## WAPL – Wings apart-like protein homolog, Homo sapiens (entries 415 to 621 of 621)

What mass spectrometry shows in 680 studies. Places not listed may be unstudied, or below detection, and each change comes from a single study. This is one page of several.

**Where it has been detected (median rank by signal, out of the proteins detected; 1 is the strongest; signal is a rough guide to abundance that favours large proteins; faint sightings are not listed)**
- HFF-1 cells [rank 4700 of 7200 (2 studies, 3500 to 5900)]
- iPSC-derived dopaminergic neurons [rank 5200 of 8800 (1 study)]
- brain endothelial cells [rank 5100 of 8500 (1 study)]
- liver metastasis [rank 4700 of 7000 (1 study)]
- hESC-derived organoids [rank 4700 of 7200 (1 study)]
- aortic endothelial cells [rank 5200 of 8600 (1 study)]
- LPS141 cells [rank 4600 of 6600 (1 study)]
- OV231 cells [rank 4900 of 7200 (1 study)]
- microglia [rank 4900 of 7200 (1 study)]
- kidney endothelial cells [rank 5400 of 8500 (1 study)]
- colorectal tumor [rank 5900 of 10000 (1 study)]
- articular chondrocytes [rank 5000 of 7200 (1 study)]
- lung endothelial cells [rank 5500 of 8500 (1 study)]
- valve interstitial cells [rank 5200 of 7600 (1 study)]
- liver endothelial cells [rank 5600 of 8400 (1 study)]
- cardiac endothelial cells [rank 5700 of 8400 (1 study)]

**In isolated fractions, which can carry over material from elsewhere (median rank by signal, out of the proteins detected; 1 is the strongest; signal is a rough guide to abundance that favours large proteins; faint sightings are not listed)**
- Huh7 cells, nucleus [rank 280 of 4200 (1 study)]
- fibroblasts, nucleus (Homo sapiens with Murine respirovirus) [rank 350 of 6600 (1 study)]
- fibroblasts, nucleus [rank 370 of 6600 (1 study)]
- MDS-L cells, nucleus [rank 450 of 2400 (1 study)]
- KBM-7 cells, chromatin [rank 650 of 3200 (1 study)]
- Huh7 cells, cytoplasm [rank 1100 of 5700 (1 study)]
- BEAS-2B cells, nucleus [rank 920 of 3600 (1 study)]
- HCT116 cells, nucleus [rank 920 of 3500 (2 studies, 630 to 1200)]
- HEK293F cells, nucleus [rank 1200 of 5100 (1 study)]
- HEK293 cells, chromatin [rank 1100 of 4500 (1 study)]
- K562 cells, NP-40-soluble fraction [rank 1400 of 5400 (1 study)]
- naive pluripotent stem cells, chromatin [rank 1500 of 5600 (1 study)]

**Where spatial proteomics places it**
- nucleus [U2OS cells, NCI-H1568 cells, NCI-H1975 cells, NCI-H2009 cells, NCI-H727 cells, HEK293 cells, iNeurons]

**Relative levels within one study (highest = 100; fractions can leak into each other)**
- T47D cells 100, CAL-51 cells 85, HCC38 cells 74, MCF7 cells 72, down to BT-20 cells 52
- BV-173 cells cell surface 100, KOPN-8 cells cell surface 91, SEM cells cell surface 83, BEL-1 cells cell surface 66, down to SUP-B15 cells cell surface 29
- NB4 cells 100, MM1 cells 99, RS4;11 cells 95, Kasumi-1 cells 94, down to SD-1 cells 48
- A375 cells 100, RPMI-7951 cells 87, SK-MEL-1 cells 75, SH-4 cells 54, down to SK-MEL-3 cells 34
- induced pluripotent stem cells 100, iPSC-derived endothelial cells 37, HUVEC 31
- Jurkat cells 100, HEK293T cells 98, SK-N-AS cells 64, CAL-33 cells 41
- Panc 10.05 cells 100, PANC-1 cells 94, HPAC cells 82, MIA PaCa-2 cells 72, down to SW1990 cells 41
- ES-2 cells 100, A2780 cells 99, IGROV1 cells 97, OVSAHO cells 96, down to KURAMOCHI cells 47
- fractions of neural stem cells: nucleus 100, whole 34, cytosol 24
- NOMO-1 cells 100, MOLM-16 cells 73, K562 cells 32
- fractions of HEK293T cells: whole 100, microsomes 55, REEP5-positive ER membrane vesicles 32
- fractions of HEK293T cells: whole 100, SEC61b-positive ER membrane vesicles 52, microsomes 51

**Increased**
- human A1847 ovarian cancer cells; dBET6-resistant vs parental: 1.5x (n=4)
- primary human brain astrocytes cultured from healthy cortical tissue; HIV-1 and SARS-CoV-2 co-infection vs mock: 1.4x (n=3)
- primary human brain microvascular endothelial cells; paraquat (100 µM, 24 h) vs untreated: 14x (n=3)
- human CHLA-25 Ewing sarcoma cells with doxycycline-inducible EWSR1-ERG shRNA; doxycycline-induced EWSR1-ERG knockdown vs untreated: 1.6x (n=3)
- adipocytes differentiated in culture from stromal vascular fraction cells of human subcutaneous adipose tissue; rosiglitazone vs solvent control: 1.8x (n=7)
- crude chromatin fraction of human HEK293 cells; heat shock vs control: 2.8x (n=3)
- crude chromatin fraction of human HEK293 cells; heat shock followed by recovery vs control: 2.2x (n=3)
- liver tissue from patients with hepatocellular carcinoma; hepatocellular carcinoma tumor vs adjacent non-tumor tissue: 2.9x (n=124)
- human MHH-ES-1 Ewing sarcoma cells with doxycycline-inducible EWSR1-FLI1 shRNA; doxycycline-induced EWSR1-FLI1 knockdown vs untreated: 1.5x (n=3)
- human SW620 colorectal adenocarcinoma cells vs human SW480 colorectal adenocarcinoma cells; SW620 vs SW480 cells: 1.4x (n=3)

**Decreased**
- human 1BR3-hTERT immortalized fibroblasts; 6 Gy irradiation (48 h) vs untreated, in PBRM1 knockout cells: 1.3x (n=2)
- human cerebral organoids derived from stem cells; day 43 vs day 0 of differentiation: 1.4x (n=4)
- human cerebral organoids derived from stem cells; day 70 vs day 0 of differentiation: 1.4x (n=4)
- human cerebral organoids derived from stem cells; day 120 vs day 0 of differentiation: 1.6x (n=4)
- 10-week cortical organoids differentiated from human induced pluripotent stem cells vs human induced pluripotent stem cells (UCLiOO017-A-1 line); cortical organoids (IDMA medium) vs undifferentiated iPSCs: 21x (n=3)
- 10-week cortical organoids differentiated from human induced pluripotent stem cells vs human induced pluripotent stem cells (UCLiOO017-A-1 line); cortical organoids (BrainPhys medium) vs undifferentiated iPSCs: 15x (n=3)
- human neocortex-derived neuroepithelial stem cell cultures; 120 days of differentiation vs undifferentiated stem cells: 1.6x (n=2)
- human DU145 prostate cancer cells; menadione vs untreated: 2.2x (n=4)
- human HT-1080 fibrosarcoma cells; miR-940 overexpression vs control pre-miR transfection: 2.5x (n=4)
- human HT-29 colorectal adenocarcinoma cells; 25 µM mitragynine (24 h) vs DMSO vehicle: quantified only in vehicle control (n=5)
- human HT-29 colorectal adenocarcinoma cells; 50 µM mitragynine (24 h) vs DMSO vehicle: quantified only in vehicle control (n=5)
- human hTERT RPE-1 retinal pigment epithelial cells; ionizing radiation-induced senescence vs proliferating cells: 3.2x (n=4)
- human imBMEP-A immortalized bone marrow erythroid progenitor cells; day 7 vs day 0 of differentiation: 4.5x (n=8)
- NP-40-soluble fraction of human IMR90 lung fibroblasts; replicative senescent vs proliferative: 1.5x (n=4)
- NP-40-soluble fraction of human IMR90 lung fibroblasts; replicative senescent vs proliferative, both ATP-supplemented: 1.5x (n=4)
- proliferative early-passage human IMR90 lung fibroblasts; Inflachromene (5 days) vs untreated: 1.8x (n=3)
- human hiPSC-derived Ngn2-induced neurons vs human hiPSCs; Ngn2-induced neurons (18 days) vs hiPSCs: 2.9x (n=2)
- human iPSC-derived NGN2-induced glial-free excitatory neurons (igNeurons) differentiated from iPSCs; 9 days of differentiation vs undifferentiated iPSCs: 2.8x (n=3)
- human iPSC-derived NGN2-induced glial-free excitatory neurons (igNeurons) differentiated from iPSCs; day 40 neurons vs undifferentiated iPSCs: quantified only in iPSC day 0 (n=3)
- human iPSC-derived cells carrying doxycycline-inducible NGN2, cultured feeder-free; day 7 of neuronal induction vs undifferentiated iPSCs: 2.4x (n=3)
- human iPSC-derived cells carrying doxycycline-inducible NGN2, cultured feeder-free; day 14 of neuronal induction vs undifferentiated iPSCs: 2.2x (n=3)
- human iPSC-derived cardiomyocytes; day 60 vs day 5 of maturation, wild type: 4.7x (n=3)
- human iPSC-derived cardiomyocytes; day 60 vs day 5 of maturation, cTnC D65A mutant: 4.8x (n=3)
- human iPSC-derived endothelial cells vs human induced pluripotent stem cells; iPSC-derived endothelial cells (day 21) vs undifferentiated iPSCs: 2.3x (n=3)
- human induced pluripotent stem cells differentiated into keratinocytes in culture; day 17 of differentiation vs day 0: 1.7x (n=5)
- human KOLF2.1J iPSCs differentiated into neurons in culture; day 10 of neuronal differentiation vs undifferentiated iPSCs: 2.4x (n=5)
- human KOLF2.1J iPSCs differentiated into neurons in culture; day 14 of neuronal differentiation vs undifferentiated iPSCs: 3.2x (n=5)
- human KOLF2.1J iPSCs differentiated into neurons in culture; day 21 of neuronal differentiation vs undifferentiated iPSCs: 3.4x (n=5)
- human KOLF2.1J iPSCs differentiated into neurons in culture; day 28 of neuronal differentiation vs undifferentiated iPSCs: 4x (n=5)
- human NGN3-inducible iPSC-derived neurons (NGN3m line) differentiated in culture; day 5 vs day 0 of doxycycline-induced NGN3 differentiation: 1.6x (n=3)
- human NGN3-inducible iPSC-derived neurons (NGN3m line) differentiated in culture; day 5 vs day 3 of doxycycline-induced NGN3 differentiation: 1.7x (n=3)
- human Ff-I01 iPSCs differentiated into hepatocyte-like cells in 2D culture; day 4 of differentiation vs day 0 iPSCs: 1.4x (n=2)
- human Ff-I01 iPSCs differentiated into hepatocyte-like cells in 2D culture; day 7 of differentiation vs day 0 iPSCs: 1.4x (n=3)
- human Ff-I01 iPSCs differentiated into hepatocyte-like cells in 2D culture; day 9 of differentiation vs day 0 iPSCs: 1.6x (n=3)
- human Ff-I01 iPSCs differentiated into hepatocyte-like cells in 2D culture; day 11 of differentiation vs day 0 iPSCs: 1.6x (n=3); this study has 3 more such comparisons
- human jejunal enteroids derived from adult stem cells; apical-out suspension culture vs Matrigel culture, both in differentiation medium for 6 days: 3.2x (n=4)
- NP-40-soluble proteins of human K562 cells; heat shock (0 h recovery) vs mock shock: 1.5x (n=3)
- NP-40-soluble proteins of human K562 cells; heat shock (1 h recovery) vs mock shock: 1.4x (n=3)
- NP-40-soluble proteins of human K562 cells; heat shock (2 h recovery) vs mock shock: 1.4x (n=3)
- NP-40-soluble proteins of human K562 cells; heat shock (3 h recovery) vs mock shock: 1.4x (n=3)
- human LNCaP prostate cancer cells vs human RWPE-1 benign prostate epithelial cells; LNCaP prostate cancer cells vs benign RWPE-1 cells, both in MEM: 2.4x (n=3)
- human LUHMES cells differentiated towards neurons in culture; day 15 of differentiation vs day 0, wild type: 1.7x (n=3)
- human MDA-MB-231 breast cancer cells; palbociclib (7 days) vs DMSO, in serum-containing medium: 2.2x (n=2)
- human MDA-MB-231 breast cancer cells; palbociclib (7 days) vs DMSO, serum-free medium for the last 24 h: 2.1x (n=3)
- human PC3 prostate cancer cells vs human RWPE-1 benign prostate epithelial cells; PC3 prostate cancer cells vs benign RWPE-1 cells, both in MEM: 3.3x (n=3)
- human ReNcell neural stem cells differentiated into neurons; day 8 vs day 0 of neuronal induction, 2D culture: 1.5x (n=2)
- human ReNcell neural stem cells differentiated into neurons; day 18 vs day 0 of neuronal induction, 2D culture: 1.9x (n=2)
- human SH-SY5Y neuroblastoma cells; FT671 vs DMSO, undifferentiated: 1.6x (n=3)
- human SH-SY5Y neuroblastoma cells; differentiation for 10 days vs undifferentiated, wild type: 1.9x (n=3)
- PMA-differentiated human THP-1 macrophages vs human THP-1 cells; PMA-differentiated M0 macrophages vs undifferentiated THP-1 monocytes: 1.6x (n=3)
- human WI-38 fibroblast cells; aging vs control: 2.3x

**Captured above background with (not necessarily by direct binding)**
- anti-FLAG pull-downs from human 293GP cells; FLAG-RSK3 pull-down vs empty FLAG vector pull-down: quantified only in FLAG-RSK3 (n=3)
- streptavidin pull-downs of biotinylated proteins from human AD-293 cells transiently expressing BirA* fusions, grown with biotin; BirA*-TLK2 pull-down vs BirA* alone: 2.7x (n=9)
- anti-EZH2 pull-downs from human DIPG007 diffuse midline glioma cells vs anti-IgG control pull-downs from human DIPG007 diffuse midline glioma cells; EZH2 pull-down vs IgG control: 2.7x (n=3)
- streptavidin pull-downs of biotinylated proteins from human HAP1 cells; TurboID-PARP7 pull-down vs parental cells without TurboID: quantified only in TurboID-PARP7 (n=3)
- anti-HA pull-downs from formaldehyde-crosslinked human HAP1 cells; SRBD1-HA pull-down vs parental cells without HA tag: 2.4x (n=4)
- GFP-Trap pull-downs from human HEK-293 T-REx Flp-In cells; GFP-METTL9 pull-down vs GFP alone: quantified only in GFP-METTL9 (n=3)
- anti-FLAG pull-downs from human HEK293 cells stably expressing FLAG-HA-EPOP vs anti-FLAG pull-downs from human HEK293 cells stably expressing FLAG-HA-GFP; EPOP C-terminal mutant pull-down vs GFP alone: quantified only in EPOP Cterm mutant (n=4)
- streptavidin pull-downs of biotinylated proteins from human HEK293 Flp-In T-REx cells; BioID2-RPA3 pull-down vs parental cells without bait, untreated: quantified only in RPA3 untreated (n=3)
- streptavidin pull-downs from human HEK293 cells; EHMT2-BirA*Flag pull-down vs BirA*Flag alone: 5.5x (n=3)
- streptavidin pull-downs from human HEK293 cells; tLT330-BirA*Flag pull-down vs BirA*Flag alone: 3x (n=3)
- anti-GFP pull-downs from human HEK293-derived cells; TTC33-EGFP pull-down vs non-tagged control: 3.3x (n=3)
- GFP-Trap pull-downs from nuclear-enriched extracts of human HEK293 Flp-In T-REx cells; eGFP-FAN1 pull-down vs parental cells without GFP-FAN1: 3.2x (n=4)
- anti-HA pull-downs from human HEK293 cells; CPOX-HA pull-down vs mock: quantified only in CPOX-HA (n=4)
- pull-downs from the nuclear fraction of DSP-crosslinked human HEK293-F cells; anti-CCT3 IP vs mock IgG IP, nuclear fraction: quantified only in nucleus CCT3 (n=4)
- anti-GFP chromatin pull-downs from human HEK293T cells with doxycycline-induced GFP-tagged protein; ZBTB7A-GFP pull-down vs GFP alone: quantified only in ZBTB7A-GFP (n=2)
- anti-GFP pull-downs from human HEK293T cells transiently expressing GFP-fusion proteins; GFP-TRIB3 N-terminal deletion pull-down vs GFP alone: 6.7x (n=3)
- streptavidin pull-downs from human 293T cells expressing TurboID; TurboID-FOXN4 pull-down vs TurboID alone: 8.3x (n=3)
- streptavidin pull-downs of biotinylated proteins from human HEK293T cells expressing miniTurbo fusions; MAFG miniTurbo pull-down (DMSO) vs NLS-miniTurbo control: 6.8x (n=2)
- streptavidin pull-downs of APEX2-labelled proteins from doxycycline-induced human HEK293T cells expressing APEX2 fusion constructs; TTP zinc-finger mutant-APEX2 pull-down vs GFP-APEX2 control: 2.1x (n=3)
- BioID2 streptavidin pull-downs from human HEK293T cells; BioID2-LRRK2 pull-down vs BioID2 tag alone: 3.8x (n=9)
- streptavidin pull-downs of biotinylated proteins from live human HEK293T cells expressing APEX2 constructs; APEX2-lamin A fusion vs free APEX2: 2.2x (n=4)
- streptavidin pull-downs from methanol-fixed human HEK293T cells expressing profilin 1 variants, labelled in trans with antibody-APEX2; SunTag-tagged PFN1 G118V vs untagged PFN1 G118V: quantified only in G118V SunTag (n=3)
- RNA-binding protein pull-downs from human Jurkat T cells co-incubated with EVs from RBE cells; EV RNA-tagged pull-down vs control, 1 h co-incubation: 6.5x (n=3)
- RNA-binding protein pull-downs from human Jurkat T cells co-incubated with EVs from RBE cells; EV RNA-tagged pull-down vs control, 3 h co-incubation: 6.7x (n=3)
- RNA-binding protein pull-downs from human Jurkat T cells co-incubated with EVs from RBE cells; EV RNA-tagged pull-down vs control, 5 h co-incubation: 5.5x (n=3)
- ChIP pull-downs of crosslinked chromatin from human Jurkat cells; MYB ChIP vs IgG ChIP, both DMSO-treated: 2.8x (n=4)
- ChIP pull-downs of crosslinked chromatin from human Jurkat cells; MYB ChIP vs IgG ChIP, both dTAG-treated: 2.3x (n=4)
- anti-Flag BAR pull-downs from human MCF7-Tet-Off cells with inducible ERα-Flag; ERα-Flag BAR without doxycycline vs with doxycycline (ERα-Flag silenced): 3.6x (n=3)
- BAR pull-downs from human MCF7 cells; ERα BAR vs no-primary-antibody control: quantified only in ERα BAR (n=3)
- streptavidin pull-downs of biotinylated proteins from human MRC-5/hTERT lung fibroblasts expressing TurboID fusions; IRF9-TurboID vs TurboID-GFP, both with IFN-α2 for 20 min: quantified only in IRF9 20 min (n=3)
- streptavidin pull-downs of biotinylated proteins from human MRC-5/hTERT lung fibroblasts expressing TurboID fusions; IRF9-TurboID vs TurboID-GFP, both with IFN-α2 for 120 min: quantified only in IRF9 120 min (n=3)
- anti-FLAG pull-downs from human SW620 colon cancer cells; Flag-Tet2CD pull-down vs empty vector pull-down: quantified only in SW620 Tet2CD (n=3, technical repeats)
- streptavidin pull-downs from human U2OS cell lines stably expressing TurboID constructs; TurboID-PML wild type vs TurboID alone, both with arsenic trioxide: quantified only in PML WT ATO (n=3)
- streptavidin pull-downs from human U2OS Flp-In T-REx cells expressing TurboID fusions, induced with tetracycline for 24 h; TurboID-TAp53β pull-down vs TurboID alone: 3.1x (n=3)
- streptavidin pull-downs from human U2OS Flp-In T-REx cells expressing TurboID fusions, induced with tetracycline for 24 h; TurboID-Δ133p53α pull-down vs TurboID alone: 2.5x (n=3)
- streptavidin pull-downs from human U2OS Flp-In T-REx cells expressing TurboID fusions, induced with tetracycline for 24 h; TurboID-Δ133p53β pull-down vs TurboID alone: 2.2x (n=3)
- streptavidin pull-downs from human U2OS Flp-In T-REx cells expressing TurboID fusions, induced with tetracycline for 24 h; TurboID-Δ40p53α pull-down vs TurboID alone: 3.6x (n=3)
- RIME chromatin pull-downs from human VCaP cells; SUMO2/3 pull-down vs IgG control pull-down, vehicle-treated: 13x (n=3)

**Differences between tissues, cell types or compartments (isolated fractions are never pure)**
- Homo sapiens CD4+ T cells; nucleus vs cytosol, resting cells: 5.8x higher (n=3)
- Homo sapiens; fibroblasts vs iPSCs: 1.5x lower (n=3)
- Homo sapiens; foreskin fibroblasts vs HS980 embryonic stem cells: 1.3x lower (n=3)
- Homo sapiens HEK293F cells; nuclear fraction vs cytoplasmic fraction: 5.9x higher (n=4)
- human HEK293T cells expressing cleavable epitope-tagged REEP5; microsomes vs cell lysate: 2x lower (n=3)
- human HEK293T cells expressing cleavable epitope-tagged SEC61b; microsomes vs cell lysate: 2x lower (n=3)
- Homo sapiens; HUVECs vs iPSCs: 3.1x lower (n=3)
- extracellular vesicles from conditioned medium of human Jurkat cells; 100,000 g pellet vs 10,000 g pellet: 2.2x lower (n=3)
- Homo sapiens; KURAMOCHI vs OVSAHO cells: 2x lower (n=6)
- Homo sapiens; KURAMOCHI vs NIHOVCAR3 cells: 1.8x lower (n=6)
- Homo sapiens; KURAMOCHI vs CAOV3 cells: 1.7x lower (n=6)
- human neural stem cells; nucleus vs whole cell input: 2.6x higher (n=4)
- human neural stem cells; nucleus vs cytosol: 3.2x higher (n=4)
- Homo sapiens; hSYN1::dTomato+ neurons vs SOX2::EGFP+ progenitors at day 60: 1.3x lower (n=3)
- Homo sapiens; RKO cells vs iPSCs: 1.3x higher (n=3)

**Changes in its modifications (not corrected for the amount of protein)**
- K162 acetylation (Q7Z5K2): human HAP1 cells; HDAC3 knockout with catalytically inactive HDAC3 vs wild type: 1.4x higher (n=3)
- K168 acetylation (Q7Z5K2): human HAP1 cells; MS-275 (3 µM, 24 h) vs untreated: 1.4x lower (n=3)
- K604 acetylation (Q7Z5K2): human HAP1 cells; HDAC3 knockout with catalytically inactive HDAC3 vs wild type: 1.4x higher (n=3)
- K763 acetylation (Q7Z5K2): human HAP1 cells; HDAC3 knockout with catalytically inactive HDAC3 vs wild type: 1.4x higher (n=3)
- S130 phosphorylation (Q7Z5K2): human HaCaT cells; 10% serum (10 min) vs untreated: 59x higher (n=4)
- S130 phosphorylation (Q7Z5K2): human MIA PaCa-2 cells; 10% serum (10 min) vs untreated: 55x higher (n=4)
- S156 phosphorylation (Q7Z5K2): human DLD-1 cells; 10% serum (10 min) vs untreated: 14x higher (n=4)
- S156 phosphorylation (Q7Z5K2): human HaCaT cells; 10% serum (10 min) vs untreated: 19x higher (n=4)
- S156 phosphorylation (Q7Z5K2): human ML-1 cells; 10% serum (10 min) vs untreated: 3.2x higher (n=4)
- S156 phosphorylation (Q7Z5K2): human retinal pigment epithelial cells; okadaic acid vs untreated: 1.3x higher (n=3)
- S190 phosphorylation (Q7Z5K2): human BL-2 Burkitt lymphoma cells; 30 min anti-IgM stimulation vs unstimulated, both with DMSO solvent: 2.4x lower (n=2)
- S221 phosphorylation (Q7Z5K2): human BL-2 Burkitt lymphoma cells; 30 min anti-IgM stimulation vs unstimulated, both with DMSO solvent: 1.4x lower (n=2)
- S221 phosphorylation (Q7Z5K2): human NCI-H358 lung cancer cells; MRTX1257 (24 h) vs DMSO: 2x higher (n=4)
- S221 phosphorylation (Q7Z5K2): mononuclear cells from acute myeloid leukemia patient blood, snap-frozen; overnight delay vs direct processing, both snap-frozen: 2.1x lower (n=2)
- S221 phosphorylation (Q7Z5K2): human MIA PaCa-2 pancreatic cancer cells; MRTX1257 (24 h) vs DMSO: 1.6x higher (n=4)
- S221 phosphorylation (Q7Z5K2): human OE19 oesophageal adenocarcinoma cells; lapatinib (24 h) vs DMSO: 1.6x higher (n=3)
- S221 phosphorylation (Q7Z5K2): human OVCAR5 ovarian cancer cells; cisplatin for 24 h vs untreated, V5 control cells: 1.9x higher (n=4)
- S221 phosphorylation (Q7Z5K2): human OVCAR5 ovarian cancer cells; cisplatin for 24 h vs untreated, V5-CT45 cells: 2.4x higher (n=4)
- S221 phosphorylation (Q7Z5K2): human RPE1 epithelial cells; DYRK1B-SFB overexpression (doxycycline, 36 h) vs DYRK1B control line: 1.4x lower (n=2)
- S221 phosphorylation (Q7Z5K2): human RPE-1 retinal pigment epithelial cells; DYRK1A(WT)-SFB overexpression vs parental: 1.3x higher (n=4)
- S221 phosphorylation (Q7Z5K2): human RPE-1 retinal pigment epithelial cells; kinase-dead DYRK1A(K188R)-SFB vs wild-type DYRK1A-SFB overexpression: 1.5x lower (n=4)
- S221 phosphorylation (Q7Z5K2): differentiated human SGBS adipocytes at day 12; 2 µM rosiglitazone vs solvent control: quantified only in rosiglitazone (n=4)
- S221 phosphorylation (Q7Z5K2): human pluripotent stem cells differentiating into cerebral organoids; 4 days vs 0 min of differentiation: 1.4x higher (n=4)
- S221 phosphorylation (Q7Z5K2): human pluripotent stem cells differentiating into cerebral organoids; 8 days vs 0 min of differentiation: 1.6x higher (n=4)
- S221 phosphorylation (Q7Z5K2): human SW837 colorectal cancer cells; MRTX1257 (24 h) vs DMSO: 1.6x higher (n=4)
- S221 and/or S226 phosphorylation (Q7Z5K2): orthotopic xenograft tumours of human HPAF-II pancreatic cancer cells in NSG mice; ETC-159 (56 h) vs vehicle: 2.1x lower (n=5)
- S223 phosphorylation (Q7Z5K2): human pluripotent stem cells differentiating into cerebral organoids; 4 days vs 0 min of differentiation: 1.5x higher (n=4)
- S223 phosphorylation (Q7Z5K2): human pluripotent stem cells differentiating into cerebral organoids; 8 days vs 0 min of differentiation: 1.7x higher (n=4)
- S226 phosphorylation (Q7Z5K2): mononuclear cells from acute myeloid leukemia patient blood, snap-frozen; overnight delay vs direct processing, both snap-frozen: 2.1x lower (n=2)
- S226 phosphorylation (Q7Z5K2): human OVCAR5 ovarian cancer cells; cisplatin for 24 h vs untreated, V5 control cells: 2.1x higher (n=4)
- S226 phosphorylation (Q7Z5K2): human OVCAR5 ovarian cancer cells; cisplatin for 24 h vs untreated, V5-CT45 cells: 2.7x higher (n=4)
- S226 phosphorylation (Q7Z5K2): human PANC-1 pancreatic carcinoma cells; vvDD-IL2 vaccinia virus infection vs mock: 1.4x lower (n=4)
- S226 phosphorylation (Q7Z5K2): human RPE1 epithelial cells; DYRK1B-SFB overexpression (doxycycline, 36 h) vs DYRK1B control line: 4.6x lower (n=2)
- S226 phosphorylation (Q7Z5K2): human skin-derived mast cells cultured from skin; SCF (8 min) vs untreated: 1.5x higher (n=3)
- S226 phosphorylation (Q7Z5K2): human skin-derived mast cells cultured from skin; SCF (30 min) vs untreated: 2.3x higher (n=3)
- S226 phosphorylation (Q7Z5K2): human skin-derived mast cells cultured from foreskin tissue; SCF (8 min) vs untreated: 1.5x higher (n=3)
- S226 phosphorylation (Q7Z5K2): human skin-derived mast cells cultured from foreskin tissue; SCF (30 min) vs untreated: 2.3x higher (n=3)
- S226 phosphorylation (Q7Z5K2): human pluripotent stem cells differentiating into cerebral organoids; 8 days vs 0 min of differentiation: 1.4x lower (n=4)
- S226 phosphorylation (Q7Z5K2): human SW-480 colorectal adenocarcinoma cells; LB-100 (4 µM, 12 h) vs untreated: 1.5x lower (n=4)
- S231 phosphorylation (Q7Z5K2): human RPE1 epithelial cells; DYRK1B-SFB overexpression (doxycycline, 36 h) vs DYRK1B control line: 1.8x lower (n=2)
- S443 phosphorylation (Q7Z5K2): human BL-2 Burkitt lymphoma cells; 30 min anti-IgM stimulation vs unstimulated, both with DMSO solvent: 1.6x higher (n=2)
- S459 phosphorylation (Q7Z5K2): human ACHN kidney cancer cells with RICTOR shRNA vs human ACHN kidney cancer cells with scrambled shRNA; RICTOR shRNA vs scrambled shRNA, both after ionizing irradiation: 16x higher (n=4)
- S461 phosphorylation (Q7Z5K2): human ACHN kidney cancer cells with RICTOR shRNA vs human ACHN kidney cancer cells with scrambled shRNA; RICTOR shRNA vs scrambled shRNA, both after ionizing irradiation: 16x higher (n=4)
- S461 phosphorylation (Q7Z5K2): human SW837 colorectal cancer cells; MRTX1257 (72 h) vs DMSO: 2.2x higher (n=4)
- S544 phosphorylation (Q7Z5K2): human MDA-MB-231 breast cancer cells; 500 nM HSND80 (24 h) vs DMSO: 2.6x lower (n=4)
- S77 phosphorylation (Q7Z5K2): human OVCAR5 ovarian cancer cells; cisplatin for 24 h vs untreated, V5 control cells: 1.6x lower (n=4)
- S77 phosphorylation (Q7Z5K2): human OVCAR5 ovarian cancer cells; cisplatin for 24 h vs untreated, V5-CT45 cells: 1.7x lower (n=4)
- S77 phosphorylation (Q7Z5K2): human retinal pigment epithelial cells; okadaic acid vs untreated: 1.5x lower (n=3)
- S77 phosphorylation (Q7Z5K2): human RPE1 epithelial cells; DYRK1B-SFB overexpression (doxycycline, 36 h) vs DYRK1B control line: 2.2x lower (n=2)
- S77 phosphorylation (Q7Z5K2): human SW837 colorectal cancer cells; MRTX1257 (72 h) vs DMSO: 1.4x lower (n=4)
- S904 phosphorylation (Q7Z5K2): human SW-480 colorectal adenocarcinoma cells; LB-100 (4 µM, 12 h) vs untreated: 1.8x higher (n=4)
- T385 phosphorylation (Q7Z5K2): human retinal pigment epithelial cells; okadaic acid vs untreated: 1.6x higher (n=3)